Title: IST2 – Increased sodium tolerance protein 2, Saccharomyces cerevisiae

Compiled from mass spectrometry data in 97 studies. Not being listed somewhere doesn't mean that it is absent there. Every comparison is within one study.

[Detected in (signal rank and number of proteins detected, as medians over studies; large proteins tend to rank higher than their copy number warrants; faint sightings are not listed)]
• cultured cells	#870 of 3200 (75 studies, middle half 700 to 1100)
• colonies	#980 of 2500 (1 study)
• meiotic cells	#1100 of 2600 (1 study)

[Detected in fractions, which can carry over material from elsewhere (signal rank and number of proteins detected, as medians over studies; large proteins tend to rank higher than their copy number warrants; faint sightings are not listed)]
• cultured cells, ER membranes, Elo3 immunoisolation	#3 of 2100 (1 study)
• cultured cells, ER membranes, Rtn1 immunoisolation	#8 of 1600 (1 study)
• cultured cells, carbonate-washed membranes	#50 of 2900 (1 study)
• cultured cells, vacuolar membrane	#98 of 2600 (1 study)
• cultured cells, crude membranes	#250 of 3500 (1 study)
• cultured cells, insoluble fraction	#350 of 3000 (2 studies, 280 to 420)
• cultured cells, vacuoles	#260 of 1600 (4 studies, 180 to 400)
• cultured cells, pellet fraction (high molecular weight complexes)	#230 of 830 (1 study)
• cultured cells, mitochondria	#460 of 3000 (3 studies, 260 to 920)
• cultured cells, ribosomes	#370 of 1900 (1 study)
• cultured cells, 1,000 g pellet	#540 of 3900 (1 study)
• cultured cells, 3,000 g pellet	#550 of 3900 (1 study)
• cultured cells, 6,000 g pellet	#640 of 4000 (1 study)
• cultured cells, chromatin	#700 of 4300 (2 studies, 100 to 1300)
• cultured cells, nucleus	#620 of 3400 (1 study)
• cultured cells, 12,000 g pellet	#660 of 3600 (1 study)

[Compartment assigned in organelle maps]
• endoplasmic reticulum (UniProt gives cell membrane)	yeast cells

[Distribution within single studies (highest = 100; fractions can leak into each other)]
• fractions of cultured cells: ER membranes, Rtn1 immunoisolation 100, carbonate-washed membranes 15, crude membranes 6, whole 2
• fractions of cultured cells: 3,000 g pellet 100, 1,000 g pellet 92, 6,000 g pellet 70, 12,000 g pellet 45, down to 78,000 g pellet 1

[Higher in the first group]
• soluble fraction of Saccharomyces cerevisiae cultures; 42 °C for 30 min then recovery at 25 °C vs 25 °C: 2.9× (n=3)
• Saccharomyces cerevisiae chemostat cultures at dilution rate 0.2 per hour; nitrogen limitation (C/N 30) vs carbon limitation: 1.3× (n=2)
• Saccharomyces cerevisiae chemostat cultures at dilution rate 0.2 per hour; nitrogen limitation (C/N 50) vs carbon limitation: 1.4× (n=2)

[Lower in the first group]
• soluble fraction of Saccharomyces cerevisiae cultures; 46 °C for 30 min vs 25 °C: quantified only in 25 °C (n=3)
• chromatin fraction of alpha-factor G1-arrested Saccharomyces cerevisiae cells; Zeocin vs untreated, in wild-type cells: 4× (n=3)

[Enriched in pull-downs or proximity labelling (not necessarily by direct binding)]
• anti-GFP pull-downs from rapamycin-treated Saccharomyces cerevisiae cells; eGFP-Atg8 pull-down (wild-type Ede1) vs untagged control: 2.7× (n=4)
• anti-ALFA pull-downs from Saccharomyces cerevisiae cells; ALFA-tagged Lcb1 pull-down vs untagged control pull-down: 2.5× (n=3)
• streptavidin pull-downs from Saccharomyces cerevisiae cells overexpressing Pex3 under the TEF1 promoter, grown in YPAD with biotin; Pex3-TurboID pull-down vs control without TurboID, both with 100 µM biotin for 3 h: 9.6× (n=3)

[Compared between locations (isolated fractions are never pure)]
• high-speed sedimentation fractions of cross-linked lysate of Saccharomyces cerevisiae cells expressing Myc-tagged Tpk3; pellet vs supernatant fraction, unstressed: 8.8× higher (n=3)
• Saccharomyces cerevisiae cells expressing Elo3 bait grown in SCD complete medium; Elo3-isolated ER membranes vs whole cell lysate: 33× higher (n=3)
• Saccharomyces cerevisiae cells expressing Rtn1 bait grown in SCD complete medium; Rtn1-isolated ER membranes vs whole cell lysate: 38× higher (n=3)

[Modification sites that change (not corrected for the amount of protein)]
• S714 phosphorylation (P38250): Saccharomyces cerevisiae BY4741 cells; starvation vs exponential growth: 2.5× lower (n=2)
• S757 phosphorylation (P38250): Saccharomyces cerevisiae cells grown in SD medium; 8 days of starvation vs exponential growth, both untreated: 3.2× lower (n=3)
• S757 phosphorylation (P38250): Saccharomyces cerevisiae BY4741 cells; starvation vs exponential growth: 2.2× lower (n=2)
• S763 phosphorylation (P38250): Saccharomyces cerevisiae BY4741 cells; starvation vs exponential growth: 10× lower (n=2)
• S764 phosphorylation (P38250): Saccharomyces cerevisiae BY4741 cells; starvation vs exponential growth: 1.7× lower (n=2)
• S767 phosphorylation (P38250): W303 Saccharomyces cerevisiae cells synchronized in G1 with alpha factor and released; nocodazole mitotic arrest (90 min) vs early S-phase (30 min) after release from G1: 1.3× higher (n=3)
• S767 phosphorylation (P38250): Saccharomyces cerevisiae cells grown in SD medium; 8 days of starvation vs exponential growth, both untreated: 2.9× lower (n=3)
• S793 phosphorylation (P38250): Saccharomyces cerevisiae cells grown in SD medium; 8 days of starvation vs exponential growth, both untreated: 4.3× lower (n=3)
• S793 phosphorylation (P38250): Saccharomyces cerevisiae BY4741 cells; starvation vs exponential growth: 3× lower (n=2)
• S847 phosphorylation (P38250): Saccharomyces cerevisiae BY4741 cells; starvation vs exponential growth: 1.9× higher (n=2)
• S867 phosphorylation (P38250): Saccharomyces cerevisiae wild-type cells grown in synthetic dextrose complete medium; nitrogen starvation vs exponential growth, wild type: 1.6× lower (n=6)
• S869 phosphorylation (P38250): Saccharomyces cerevisiae cells grown in synthetic dextrose complete medium; rapamycin for 1 h vs untreated, in npr1 deletion cells: 2.1× higher (n=3)
• T701 phosphorylation (P38250): Saccharomyces cerevisiae cells grown in SD medium; 8 days of starvation vs exponential growth, both untreated: 1.9× lower (n=3)
• T771 phosphorylation (P38250): Saccharomyces cerevisiae cells grown in SD medium; 8 days of starvation vs exponential growth, both untreated: quantified only in day 8 untreated (n=3)
• T823 phosphorylation (P38250): Saccharomyces cerevisiae cells grown in SD medium; 8 days of starvation vs exponential growth, both untreated: quantified only in day 8 untreated (n=3)
• T823 phosphorylation (P38250): Saccharomyces cerevisiae wild-type cells grown in synthetic dextrose complete medium; nitrogen starvation vs exponential growth, wild type: 3.3× lower (n=6)
• T823 phosphorylation (P38250): Saccharomyces cerevisiae BY4741 cells; starvation vs exponential growth: 2.7× higher (n=2)
• T850 phosphorylation (P38250): W303 Saccharomyces cerevisiae cells synchronized in G1 with alpha factor and released; nocodazole mitotic arrest (90 min) vs early S-phase (30 min) after release from G1: 1.4× higher (n=3)
• T850 and/or T853 phosphorylation (P38250): Saccharomyces cerevisiae cells grown in SD medium; 8 days of starvation vs exponential growth, both untreated: quantified only in day 8 untreated (n=3)
• Y123 and/or Y130 phosphorylation (P38250): Saccharomyces cerevisiae wild-type cells grown in synthetic dextrose complete medium; nitrogen starvation vs exponential growth, wild type: 14× lower (n=6)